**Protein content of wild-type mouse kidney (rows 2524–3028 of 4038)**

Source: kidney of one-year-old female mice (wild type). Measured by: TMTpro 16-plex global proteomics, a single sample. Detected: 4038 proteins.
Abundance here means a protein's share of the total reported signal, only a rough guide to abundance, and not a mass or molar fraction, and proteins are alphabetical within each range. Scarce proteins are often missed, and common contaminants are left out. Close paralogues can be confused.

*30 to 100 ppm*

| Gene | Protein |
| --- | --- |
| Abcb10 | ATP-binding cassette sub-family B member 10, mitochondrial |
| Abcc4 | ATP-binding cassette sub-family C member 4 |
| Acot11 | Acyl-coenzyme A thioesterase 11 |
| Acss3 | Acyl-CoA synthetase short-chain family member 3, mitochondrial |
| Agap1 | Arf-GAP with GTPase, ANK repeat and PH domain-containing protein 1 |
| Aldh1a2 | Retinal dehydrogenase 2 |
| Ano10 | Anoctamin-10 |
| Ap1s1 | AP-1 complex subunit sigma-1A |
| Arhgap17 | Rho GTPase-activating protein 17 |
| Arhgef2 | Rho guanine nucleotide exchange factor 2 |
| Bag1 | BAG family molecular chaperone regulator 1 |
| Cand2 | Cullin-associated NEDD8-dissociated protein 2 |
| Cox15 | Heme A synthase COX15 |
| Csnk2b | Casein kinase II subunit beta |
| Cygb | Cytoglobin |
| Dennd10 | DENN domain-containing protein 10 |
| Dennd4c | DENN domain-containing protein 4C |
| Dynlrb1 | Dynein light chain roadblock-type 1 |
| Fcgrt | IgG receptor FcRn large subunit p51 |
| Fkbp5 | Peptidyl-prolyl cis-trans isomerase FKBP5 |
| Hdac2 | Histone deacetylase 2 |
| Hnmt | Histamine N-methyltransferase |
| Ifi204 | Interferon-activable protein 204 |
| Kyat1 | Kynurenine--oxoglutarate transaminase 1 |
| Larp1 | La-related protein 1 |
| Lipe | Hormone-sensitive lipase |
| Madd | MAP kinase-activating death domain protein |
| Magt1 | Dolichyl-diphosphooligosaccharide--protein glycosyltransferase subunit MAGT1 |
| mt-Nd2 | NADH-ubiquinone oxidoreductase chain 2 |
| Mtch1 | Mitochondrial carrier homolog 1 |
| Mtrex | Exosome RNA helicase MTR4 |
| Mydgf | Myeloid-derived growth factor |
| Nbea | Neurobeachin |
| Nucb2 | Nucleobindin-2 |
| Osbpl6 | Oxysterol-binding protein-related protein 6 |
| P4ha1 | Prolyl 4-hydroxylase subunit alpha-1 |
| Pcna | Proliferating cell nuclear antigen |
| Pde1a | Dual specificity calcium/calmodulin-dependent 3',5'-cyclic nucleotide phosphodiesterase 1A |
| Pds5a | Sister chromatid cohesion protein PDS5 homolog A |
| Pef1 | Peflin |
| Pik3r4 | Phosphoinositide 3-kinase regulatory subunit 4 |
| Poglut1 | Protein O-glucosyltransferase 1 |
| Psmb8 | Proteasome subunit beta type-8 |
| Ptgr1 | Prostaglandin reductase 1 |
| Q8C3W1 | Uncharacterized protein C1orf198 homolog |
| Rab12 | Ras-related protein Rab-12 |
| Rai14 | Ankycorbin |
| Scarb2 | Lysosome membrane protein 2 |
| Serinc1 | Serine incorporator 1 |
| Slc12a9 | Solute carrier family 12 member 9 |
| Supv3l1 | ATP-dependent RNA helicase SUPV3L1, mitochondrial |
| Taok1 | Serine/threonine-protein kinase TAO1 |
| Tmbim6 | Bax inhibitor 1 |
| Tmem11 | Transmembrane protein 11, mitochondrial |
| Ttc7b | Tetratricopeptide repeat protein 7B |
| Uaca | Uveal autoantigen with coiled-coil domains and ankyrin repeats |
| Ufl1 | E3 UFM1-protein ligase 1 |
| Wbp2 | WW domain-binding protein 2 |
| Xpnpep2 | Xaa-Pro aminopeptidase 2 |
| Yars2 | Tyrosine--tRNA ligase, mitochondrial |

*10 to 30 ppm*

| Gene | Protein name |
| --- | --- |
| A1cf | APOBEC1 complementation factor |
| Aarsd1 | Alanyl-tRNA editing protein Aarsd1 |
| Abcc9 | ATP-binding cassette sub-family C member 9 |
| Abcf2 | ATP-binding cassette sub-family F member 2 |
| Abcf3 | ATP-binding cassette sub-family F member 3 |
| Abhd12 | Lysophosphatidylserine lipase ABHD12 |
| Acap2 | Arf-GAP with coiled-coil, ANK repeat and PH domain-containing protein 2 |
| Actl6a | Actin-like protein 6A |
| Actr10 | Actin-related protein 10 |
| Adgre5 | Adhesion G protein-coupled receptor E5 |
| Adprh | ADP-ribosylhydrolase ARH1 |
| Agap3 | Arf-GAP with GTPase, ANK repeat and PH domain-containing protein 3 |
| Agfg2 | Arf-GAP domain and FG repeat-containing protein 2 |
| Aifm2 | Ferroptosis suppressor protein 1 |
| Akap13 | A-kinase anchor protein 13 |
| Aldh16a1 | Aldehyde dehydrogenase family 16 member A1 |
| Aldh18a1 | Delta-1-pyrroline-5-carboxylate synthase |
| Alg1 | Chitobiosyldiphosphodolichol beta-mannosyltransferase |
| Alkbh5 | RNA demethylase ALKBH5 |
| Alyref | THO complex subunit 4 |
| Ampd2 | AMP deaminase 2 |
| Ampd3 | AMP deaminase 3 |
| Amt | Aminomethyltransferase, mitochondrial |
| Ankle2 | Ankyrin repeat and LEM domain-containing protein 2 |
| Ano6 | Anoctamin-6 |
| Ap3b2 | AP-3 complex subunit beta-2 |
| App | Amyloid-beta precursor protein |
| Araf | Serine/threonine-protein kinase A-Raf |
| Arfgap3 | ADP-ribosylation factor GTPase-activating protein 3 |
| Arfgef1 | Brefeldin A-inhibited guanine nucleotide-exchange protein 1 |
| Arhgap18 | Rho GTPase-activating protein 18 |
| Arhgap45 | Rho GTPase-activating protein 45 |
| Arhgef6 | Rho guanine nucleotide exchange factor 6 |
| Arl6ip5 | PRA1 family protein 3 |
| Armc6 | Armadillo repeat-containing protein 6 |
| Arsb | Arylsulfatase B |
| Asap2 | Arf-GAP with SH3 domain, ANK repeat and PH domain-containing protein 2 |
| Asns | Asparagine synthetase [glutamine-hydrolyzing] |
| Atg5 | Autophagy protein 5 |
| Atp11a | Phospholipid-transporting ATPase IH |
| Atpaf1 | ATP synthase mitochondrial F1 complex assembly factor 1 |
| Atrx | Transcriptional regulator ATRX |
| Avl9 | Late secretory pathway protein AVL9 homolog |
| Azgp1 | Zinc-alpha-2-glycoprotein |
| Bicd2 | Protein bicaudal D homolog 2 |
| Bola2 | BolA-like protein 2 |
| Brd4 | Bromodomain-containing protein 4 |
| C1qb | Complement C1q subcomponent subunit B |
| Ca4 | Carbonic anhydrase 4 |
| Cacna2d2 | Voltage-dependent calcium channel subunit alpha-2/delta-2 |
| Cad | Multifunctional protein CAD |
| Cadm4 | Cell adhesion molecule 4 |
| Camsap2 | Calmodulin-regulated spectrin-associated protein 2 |
| Capn5 | Calpain-5 |
| Cc2d1b | Coiled-coil and C2 domain-containing protein 1B |
| Ccdc47 | PAT complex subunit CCDC47 |
| Ccdc8 | Coiled-coil domain-containing protein 8 homolog |
| Ccs | Copper chaperone for superoxide dismutase |
| Cd82 | CD82 antigen |
| Cdc42bpg | Serine/threonine-protein kinase MRCK gamma |
| Cdk5rap3 | CDK5 regulatory subunit-associated protein 3 |
| Cdkn1b | Cyclin-dependent kinase inhibitor 1B |
| Ces1e | Carboxylesterase 1E |
| Ces2c | Acylcarnitine hydrolase |
| Cfp | Properdin |
| Cggbp1 | CGG triplet repeat-binding protein 1 |
| Chchd2 | Coiled-coil-helix-coiled-coil-helix domain-containing protein 2 |
| Chmp1a | Charged multivesicular body protein 1a |
| Chmp3 | Charged multivesicular body protein 3 |
| Ciapin1 | Anamorsin |
| Clmn | Calmin |
| Clpb | Mitochondrial disaggregase |
| Col11a1 | Collagen alpha-1(XI) chain |
| Colgalt1 | Procollagen galactosyltransferase 1 |
| Commd10 | COMM domain-containing protein 10 |
| Coro2a | Coronin-2A |
| Cox6a2 | Cytochrome c oxidase subunit 6A2, mitochondrial |
| Cox7a2l | Cytochrome c oxidase subunit 7A2-like, mitochondrial |
| Cpa3 | Mast cell carboxypeptidase A |
| Cpsf6 | Cleavage and polyadenylation specificity factor subunit 6 |
| Creld1 | Protein disulfide isomerase Creld1 |
| Csnk2a2 | Casein kinase II subunit alpha' |
| Cstf1 | Cleavage stimulation factor subunit 1 |
| Cstf3 | Cleavage stimulation factor subunit 3 |
| Ctnna3 | Catenin alpha-3 |
| Ctps2 | CTP synthase 2 |
| Cul4b | Cullin-4B |
| Cyp2a12 | Cytochrome P450 2A12 |
| Cyp2c23 | Cytochrome P450 2C44 |
| Cyp2s1 | Cytochrome P450 2S1 |
| Cyp4f14 | Leukotriene-B4 omega-hydroxylase 3 |
| Dapk2 | Death-associated protein kinase 2 |
| Dcaf7 | DDB1- and CUL4-associated factor 7 |
| Dcaf8 | DDB1- and CUL4-associated factor 8 |
| Dctn3 | Dynactin subunit 3 |
| Ddx21 | Nucleolar RNA helicase 2 |
| Diablo | Diablo IAP-binding mitochondrial protein |
| Dip2b | Disco-interacting protein 2 homolog B |
| Dis3l2 | DIS3-like exonuclease 2 |
| Dlg2 | Disks large homolog 2 |
| Dlgap4 | Disks large-associated protein 4 |
| Dmxl1 | DmX-like protein 1 |
| Dnajb2 | DnaJ homolog subfamily B member 2 |
| Dnajc2 | DnaJ homolog subfamily C member 2 |
| Dnajc7 | DnaJ homolog subfamily C member 7 |
| Dock1 | Dedicator of cytokinesis protein 1 |
| Dock10 | Dedicator of cytokinesis protein 10 |
| Dock6 | Dedicator of cytokinesis protein 6 |
| Dpy30 | Protein dpy-30 homolog |
| Dtymk | Thymidylate kinase |
| Edc4 | Enhancer of mRNA-decapping protein 4 |
| Eef1e1 | Eukaryotic translation elongation factor 1 epsilon-1 |
| Efhd1 | EF-hand domain-containing protein D1 |
| Ehbp1 | EH domain-binding protein 1 |
| Eif2b4 | Translation initiation factor eIF2B subunit delta |
| Eif2b5 | Translation initiation factor eIF2B subunit epsilon |
| Eif4g3 | Eukaryotic translation initiation factor 4 gamma 3 |
| Elac2 | Zinc phosphodiesterase ELAC protein 2 |
| Elmo1 | Engulfment and cell motility protein 1 |
| Eloc | Elongin-C |
| Elp3 | Elongator complex protein 3 |
| Emc2 | ER membrane protein complex subunit 2 |
| Emc4 | ER membrane protein complex subunit 4 |
| Emd | Emerin |
| Eml1 | Echinoderm microtubule-associated protein-like 1 |
| Enah | Protein enabled homolog |
| Endod1 | Endonuclease domain-containing 1 protein |
| Enpp1 | Ectonucleotide pyrophosphatase/phosphodiesterase family member 1 |
| Enpp4 | Bis(5'-adenosyl)-triphosphatase enpp4 |
| Epdr1 | Mammalian ependymin-related protein 1 |
| Epm2aip1 | EPM2A-interacting protein 1 |
| Epn2 | Epsin-2 |
| Eps8 | Epidermal growth factor receptor kinase substrate 8 |
| Ergic1 | Endoplasmic reticulum-Golgi intermediate compartment protein 1 |
| Exoc4 | Exocyst complex component 4 |
| Exoc5 | Exocyst complex component 5 |
| F11r | Junctional adhesion molecule A |
| Fabp7 | Fatty acid-binding protein, brain |
| Fads3 | Fatty acid desaturase 3 |
| Faf2 | FAS-associated factor 2 |
| Fhl3 | Four and a half LIM domains protein 3 |
| Fhod1 | FH1/FH2 domain-containing protein 1 |
| Fkbp15 | FK506-binding protein 15 |
| Fmnl2 | Formin-like protein 2 |
| Fmr1 | Fragile X messenger ribonucleoprotein 1 |
| Fnbp1 | Formin-binding protein 1 |
| Fto | Alpha-ketoglutarate-dependent dioxygenase FTO |
| Fyco1 | FYVE and coiled-coil domain-containing protein 1 |
| G3bp2 | Ras GTPase-activating protein-binding protein 2 |
| Gak | Cyclin-G-associated kinase |
| Galnt11 | Polypeptide N-acetylgalactosaminyltransferase 11 |
| Gbp3 | Guanylate-binding protein 3 |
| Gckr | Glucokinase regulatory protein |
| Get3 | ATPase GET3 |
| Gfus | GDP-L-fucose synthase |
| Glod5 | Glyoxalase domain-containing protein 5 |
| Glyr1 | Cytokine-like nuclear factor N-PAC |
| Gne | Bifunctional UDP-N-acetylglucosamine 2-epimerase/N-acetylmannosamine kinase |
| Gng5 | Guanine nucleotide-binding protein G(I)/G(S)/G(O) subunit gamma-5 |
| Gnpat | Dihydroxyacetone phosphate acyltransferase |
| Gnpda2 | Glucosamine-6-phosphate deaminase 2 |
| Golga3 | Golgin subfamily A member 3 |
| Gp1ba | Platelet glycoprotein Ib alpha chain |
| Gpcpd1 | Glycerophosphocholine phosphodiesterase GPCPD1 |
| Gripap1 | GRIP1-associated protein 1 |
| Grk2 | Beta-adrenergic receptor kinase 1 |
| Gsk3a | Glycogen synthase kinase-3 alpha |
| Gtf2a1 | Transcription initiation factor IIA subunit 1 |
| Gtf2f2 | General transcription factor IIF subunit 2 |
| Gtf2i | General transcription factor II-I |
| Guf1 | Translation factor Guf1, mitochondrial |
| Gvin1 | Interferon-induced very large GTPase 1 |
| Hbs1l | HBS1-like protein |
| Hpgd | 15-hydroxyprostaglandin dehydrogenase [NAD(+)] |
| Hsd3b3 | 3 beta-hydroxysteroid dehydrogenase/Delta 5-->4-isomerase type 3 |
| Hspb8 | Heat shock protein beta-8 |
| Hycc2 | Hyccin 2 |
| Hypk | Huntingtin-interacting protein K |
| Iba57 | Iron-sulfur cluster assembly factor IBA57, mitochondrial |
| Icam2 | Intercellular adhesion molecule 2 |
| Ifi30 | Gamma-interferon-inducible lysosomal thiol reductase |
| Igf2r | Cation-independent mannose-6-phosphate receptor |
| Inpp4b | Type II inositol 3,4-bisphosphate 4-phosphatase |
| Inpp5k | Inositol polyphosphate 5-phosphatase K |
| Irf3 | Interferon regulatory factor 3 |
| Itfg1 | T-cell immunomodulatory protein |
| Itga7 | Integrin alpha-7 |
| Itm2b | Integral membrane protein 2B |
| Kcmf1 | E3 ubiquitin-protein ligase KCMF1 |
| Lancl1 | Glutathione S-transferase LANCL1 |
| Lclat1 | Lysocardiolipin acyltransferase 1 |
| Lgals4 | Galectin-4 |
| Lias | Lipoyl synthase, mitochondrial |
| Lifr | Leukemia inhibitory factor receptor |
| Lims2 | LIM and senescent cell antigen-like-containing domain protein 2 |
| Lnpk | Endoplasmic reticulum junction formation protein lunapark |
| Lonp2 | Lon protease homolog 2, peroxisomal |
| Lpl | Lipoprotein lipase |
| Lrrc1 | Leucine-rich repeat-containing protein 1 |
| Lrrc8a | Volume-regulated anion channel subunit LRRC8A |
| Lsm14a | Protein LSM14 homolog A |
| Lsm2 | U6 snRNA-associated Sm-like protein LSm2 |
| Ltbp1 | Latent-transforming growth factor beta-binding protein 1 |
| Lyrm4 | LYR motif-containing protein 4 |
| Macroh2a2 | Core histone macro-H2A.2 |
| Manba | Beta-mannosidase |
| Map7d1 | MAP7 domain-containing protein 1 |
| Mapk3 | Mitogen-activated protein kinase 3 |
| Mapk9 | Mitogen-activated protein kinase 9 |
| Mindy1 | Ubiquitin carboxyl-terminal hydrolase MINDY-1 |
| Mmaa | Methylmalonic aciduria type A homolog, mitochondrial |
| Mocs1 | Molybdenum cofactor biosynthesis protein 1 |
| Mocs2 | Molybdopterin synthase sulfur carrier subunit |
| Mon2 | Protein MON2 homolog |
| Mrc1 | Macrophage mannose receptor 1 |
| Mre11 | Double-strand break repair protein MRE11 |
| Mrpl1 | Large ribosomal subunit protein uL1m |
| Mrpl15 | Large ribosomal subunit protein uL15m |
| Mrpl28 | Large ribosomal subunit protein bL28m |
| Mrpl41 | Large ribosomal subunit protein mL41 |
| Mrpl53 | Large ribosomal subunit protein mL53 |
| Mrpl58 | Large ribosomal subunit protein mL62 |
| Mrps11 | Small ribosomal subunit protein uS11m |
| Mrps35 | Small ribosomal subunit protein mS35 |
| Msh2 | DNA mismatch repair protein Msh2 |
| Mtif2 | Translation initiation factor IF-2, mitochondrial |
| Mxra7 | Matrix-remodeling-associated protein 7 |
| Myo1e | Unconventional myosin-Ie |
| Nagk | N-acetyl-D-glucosamine kinase |
| Nars2 | Asparaginyl-tRNA synthetase |
| Nat10 | RNA cytidine acetyltransferase |
| Nat2 | Arylamine N-acetyltransferase 2 |
| Ndufaf1 | Complex I intermediate-associated protein 30, mitochondrial |
| Ndufaf8 | NADH dehydrogenase [ubiquinone] 1 alpha subcomplex assembly factor 8 |
| Nedd4l | E3 ubiquitin-protein ligase NEDD4-like |
| Nes | Nestin |
| Nexn | Nexilin |
| Nf1 | Neurofibromin |
| Nif3l1 | NIF3-like protein 1 |
| Nme3 | Nucleoside diphosphate kinase 3 |
| Nmral1 | NmrA-like family domain-containing protein 1 |
| Nop58 | Nucleolar protein 58 |
| Nrbp1 | Nuclear receptor-binding protein |
| Nt5dc3 | 5'-nucleotidase domain-containing protein 3 |
| Nudt21 | Cleavage and polyadenylation specificity factor subunit 5 |
| Nudt5 | ADP-sugar pyrophosphatase |
| Nudt7 | Peroxisomal coenzyme A diphosphatase NUDT7 |
| Numb | Protein numb homolog |
| Nup210 | Nuclear pore membrane glycoprotein 210 |
| Nup50 | Nuclear pore complex protein Nup50 |
| Nup54 | Nuclear pore complex protein Nup54 |
| Nup98 | Nuclear pore complex protein Nup98-Nup96 |
| Opa3 | Optic atrophy 3 protein homolog |
| Optn | Optineurin |
| Osgep | tRNA N6-adenosine threonylcarbamoyltransferase |
| P01800 | Ig heavy chain V-III region T957 |
| P01843 | Ig lambda-1 chain C region |
| P2rx4 | P2X purinoceptor 4 |
| Pam | Peptidyl-glycine alpha-amidating monooxygenase |
| Parvb | Beta-parvin |
| Pcyt1a | Choline-phosphate cytidylyltransferase A |
| Pdia5 | Protein disulfide-isomerase A5 |
| Pdp1 | [Pyruvate dehydrogenase [acetyl-transferring]]-phosphatase 1, mitochondrial |
| Pex11a | Peroxisomal membrane protein 11A |
| Pgam5 | Serine/threonine-protein phosphatase PGAM5, mitochondrial |
| Pgrmc2 | Membrane-associated progesterone receptor component 2 |
| Phyhd1 | Phytanoyl-CoA dioxygenase domain-containing protein 1 |
| Pik3r1 | Phosphatidylinositol 3-kinase regulatory subunit alpha |
| Pip4k2a | Phosphatidylinositol 5-phosphate 4-kinase type-2 alpha |
| Pitpnc1 | Cytoplasmic phosphatidylinositol transfer protein 1 |
| Pitpnm1 | Membrane-associated phosphatidylinositol transfer protein 1 |
| Plbd2 | Putative phospholipase B-like 2 |
| Plcl1 | Inactive phospholipase C-like protein 1 |
| Pld3 | 5'-3' exonuclease PLD3 |
| Plek | Pleckstrin |
| Plekho2 | Pleckstrin homology domain-containing family O member 2 |
| Plscr3 | Phospholipid scramblase 3 |
| Plxna4 | Plexin-A4 |
| Plxnb1 | Plexin-B1 |
| Pml | Protein PML |
| Pnkd | Probable thioesterase PNKD |
| Ppfibp1 | Liprin-beta-1 |
| Ppig | Peptidyl-prolyl cis-trans isomerase G |
| Ppil1 | Peptidyl-prolyl cis-trans isomerase-like 1 |
| Ppp1r12b | Protein phosphatase 1 regulatory subunit 12B |
| Ppp2r5a | Serine/threonine-protein phosphatase 2A 56 kDa regulatory subunit alpha isoform |
| Ppp6r1 | Serine/threonine-protein phosphatase 6 regulatory subunit 1 |
| Praf2 | PRA1 family protein 2 |
| Prdx4 | Peroxiredoxin-4 |
| Prkab1 | 5'-AMP-activated protein kinase subunit beta-1 |
| Prkca | Protein kinase C alpha type |
| Prkg1 | cGMP-dependent protein kinase 1 |
| Prmt5 | Protein arginine N-methyltransferase 5 |
| Prpf31 | U4/U6 small nuclear ribonucleoprotein Prp31 |
| Prpf6 | Pre-mRNA-processing factor 6 |
| Prpsap1 | Phosphoribosyl pyrophosphate synthase-associated protein 1 |
| Prrc2c | Protein PRRC2C |
| Prune1 | Exopolyphosphatase PRUNE1 |
| Psmf1 | Proteasome inhibitor PI31 subunit |
| Psmg1 | Proteasome assembly chaperone 1 |
| Ptbp2 | Polypyrimidine tract-binding protein 2 |
| Ptgis | Prostacyclin synthase |
| Ptprj | Receptor-type tyrosine-protein phosphatase eta |
| Pym1 | Partner of Y14 and mago |
| Q91WE4 | UPF0729 protein C18orf32 homolog |
| Rab22a | Ras-related protein Rab-22A |
| Rab27b | Ras-related protein Rab-27B |
| Rab32 | Ras-related protein Rab-32 |
| Rab34 | Ras-related protein Rab-34 |
| Rab3b | Ras-related protein Rab-3B |
| Rab3gap1 | Rab3 GTPase-activating protein catalytic subunit |
| Rab3gap2 | Rab3 GTPase-activating protein non-catalytic subunit |
| Rab4b | Ras-related protein Rab-4B |
| Rab9a | Ras-related protein Rab-9A |
| Rabep1 | Rab GTPase-binding effector protein 1 |
| Rabggtb | Geranylgeranyl transferase type-2 subunit beta |
| Rad21 | Double-strand-break repair protein rad21 homolog |
| Ralbp1 | RalA-binding protein 1 |
| Ranbp3 | Ran-binding protein 3 |
| Rapgef2 | Rap guanine nucleotide exchange factor 2 |
| Rasa3 | Ras GTPase-activating protein 3 |
| Rasip1 | Ras-interacting protein 1 |
| Rbm22 | Pre-mRNA-splicing factor RBM22 |
| Renbp | N-acylglucosamine 2-epimerase |
| Ric8a | Chaperone Ric-8A |
| Rmdn2 | Regulator of microtubule dynamics protein 2 |
| Rnf14 | E3 ubiquitin-protein ligase RNF14 |
| Rpia | Ribose-5-phosphate isomerase |
| Rprd1b | Regulation of nuclear pre-mRNA domain-containing protein 1B |
| Rprd2 | Regulation of nuclear pre-mRNA domain-containing protein 2 |
| Rps6ka1 | Ribosomal protein S6 kinase alpha-1 |
| Rraga | Ras-related GTP-binding protein A |
| Rtf2 | Replication termination factor 2 |
| S100a13 | Protein S100-A13 |
| Samd9l | Sterile alpha motif domain-containing protein 9-like |
| Sart3 | Spliceosome associated factor 3, U4/U6 recycling protein |
| Sat2 | Thialysine N-epsilon-acetyltransferase |
| Scfd2 | Sec1 family domain-containing protein 2 |
| Sec24a | Protein transport protein Sec24A |
| Sec61b | Protein transport protein Sec61 subunit beta |
| Sema4d | Semaphorin-4D |
| Septin1 | Septin-1 |
| Serpina10 | Protein Z-dependent protease inhibitor |
| Sgcg | Gamma-sarcoglycan |
| Sh3bgrl2 | SH3 domain-binding glutamic acid-rich-like protein 2 |
| Sh3bp1 | SH3 domain-binding protein 1 |
| Sin3a | Paired amphipathic helix protein Sin3a |
| Skt | Sickle tail protein |
| Slc12a6 | Solute carrier family 12 member 6 |
| Slc14a1 | Urea transporter 1 |
| Slc16a10 | Monocarboxylate transporter 10 |
| Slc25a51 | Mitochondrial nicotinamide adenine dinucleotide transporter SLC25A51 |
| Slc2a9 | Solute carrier family 2, facilitated glucose transporter member 9 |
| Slc30a1 | Proton-coupled zinc antiporter SLC30A1 |
| Slc35b2 | Adenosine 3'-phospho 5'-phosphosulfate transporter 1 |
| Slc44a2 | Choline transporter-like protein 2 |
| Slc7a6os | Probable RNA polymerase II nuclear localization protein SLC7A6OS |
| Smarca2 | SWI/SNF-related matrix-associated actin-dependent regulator of chromatin subfamily A member 2 |
| Smarca4 | SWI/SNF-related matrix-associated actin-dependent regulator of chromatin subfamily A member 4 |
| Smarca5 | SWI/SNF-related matrix-associated actin-dependent regulator of chromatin subfamily A member 5 |
| Smarce1 | SWI/SNF-related matrix-associated actin-dependent regulator of chromatin subfamily E member 1 |
| Smchd1 | Structural maintenance of chromosomes flexible hinge domain-containing protein 1 |
| Smu1 | WD40 repeat-containing protein SMU1 |
| Snrpa1 | U2 small nuclear ribonucleoprotein A' |
| Sntb1 | Beta-1-syntrophin |
| Snw1 | SNW domain-containing protein 1 |
| Snx17 | Sorting nexin-17 |
| Spink1 | Serine protease inhibitor Kazal-type 1 |
| Src | Proto-oncogene tyrosine-protein kinase Src |
| Srm | Spermidine synthase |
| Srp9 | Signal recognition particle 9 kDa protein |
| Srrm1 | Serine/arginine repetitive matrix protein 1 |
| Stag2 | Cohesin subunit SA-2 |
| Stam2 | Signal transducing adapter molecule 2 |
| Stim2 | Stromal interaction molecule 2 |
| Stk10 | Serine/threonine-protein kinase 10 |
| Strn4 | Striatin-4 |
| Stx16 | Syntaxin-16 |
| Stx3 | Syntaxin-3 |
| Stx8 | Syntaxin-8 |
| Sult1b1 | Sulfotransferase 1B1 |
| Sun2 | SUN domain-containing protein 2 |
| Supt16h | FACT complex subunit SPT16 |
| Syk | Tyrosine-protein kinase SYK |
| Sympk | Symplekin |
| Synpo2l | Synaptopodin 2-like protein |
| Tapt1 | Transmembrane anterior posterior transformation protein 1 |
| Tars2 | Threonine--tRNA ligase, mitochondrial |
| Tars3 | Threonine--tRNA ligase 2, cytoplasmic |
| Tbc1d13 | TBC1 domain family member 13 |
| Tbc1d15 | TBC1 domain family member 15 |
| Thoc2 | THO complex subunit 2 |
| Thoc3 | THO complex subunit 3 |
| Timm8b | Mitochondrial import inner membrane translocase subunit Tim8 B |
| Timmdc1 | Complex I assembly factor TIMMDC1, mitochondrial |
| Tm9sf4 | Transmembrane 9 superfamily member 4 |
| Tmco1 | Calcium load-activated calcium channel |
| Tmed9 | Transmembrane emp24 domain-containing protein 9 |
| Tmem135 | Transmembrane protein 135 |
| Tmem143 | Transmembrane protein 143 |
| Tmem176b | Transmembrane protein 176B |
| Tmem30a | Cell cycle control protein 50A |
| Tmx3 | Protein disulfide-isomerase TMX3 |
| Tomm22 | Mitochondrial import receptor subunit TOM22 homolog |
| Tor1b | Torsin-1B |
| Tp53rkb | EKC/KEOPS complex subunit Tp53rkb |
| Trappc10 | Trafficking protein particle complex subunit 10 |
| Trappc13 | Trafficking protein particle complex subunit 13 |
| Trmt1l | tRNA (guanine(27)-N(2))-dimethyltransferase |
| Trpv4 | Transient receptor potential cation channel subfamily V member 4 |
| Tsc1 | Hamartin |
| Txndc12 | Thioredoxin domain-containing protein 12 |
| U2af1 | Splicing factor U2AF 35 kDa subunit |
| Ubl4a | Ubiquitin-like protein 4A |
| Ubr1 | E3 ubiquitin-protein ligase UBR1 |
| Ubxn2b | UBX domain-containing protein 2B |
| Ubxn6 | UBX domain-containing protein 6 |
| Unc45b | Protein unc-45 homolog B |
| Uqcc2 | Ubiquinol-cytochrome c reductase complex assembly factor 2 |
| Urod | Uroporphyrinogen decarboxylase |
| Usp39 | Ubiquitin carboxyl-terminal hydrolase 39 |
| Vmp1 | Vacuole membrane protein 1 |
| Vps13a | Intermembrane lipid transfer protein VPS13A |
| Vps18 | Vacuolar protein sorting-associated protein 18 homolog |
| Vps33b | Vacuolar protein sorting-associated protein 33B |
| Vti1b | Vesicle transport through interaction with t-SNAREs homolog 1B |
| Wasl | Actin nucleation-promoting factor WASL |
| Wdr12 | Ribosome biogenesis protein WDR12 |
| Wdr13 | WD repeat-containing protein 13 |
| Wdr18 | WD repeat-containing protein 18 |
| Wdr75 | WD repeat-containing protein 75 |
| Wdr82 | WD repeat-containing protein 82 |
| Wnk1 | Serine/threonine-protein kinase WNK1 |
| Xpnpep3 | Xaa-Pro aminopeptidase 3 |
| Xrcc6 | X-ray repair cross-complementing protein 6 |
| Xrn1 | 5'-3' exoribonuclease 1 |
| Ykt6 | Synaptobrevin homolog YKT6 |
| Ythdf3 | YTH domain-containing family protein 3 |
| Zbtb20 | Zinc finger and BTB domain-containing protein 20 |
| Zbtb8os | Protein archease |
| Zc3h13 | Zinc finger CCCH domain-containing protein 13 |
| Zc3hav1 | Zinc finger CCCH-type antiviral protein 1 |
| Zcchc8 | Zinc finger CCHC domain-containing protein 8 |
| Zpr1 | Zinc finger protein ZPR1 |
| Zranb2 | Zinc finger Ran-binding domain-containing protein 2 |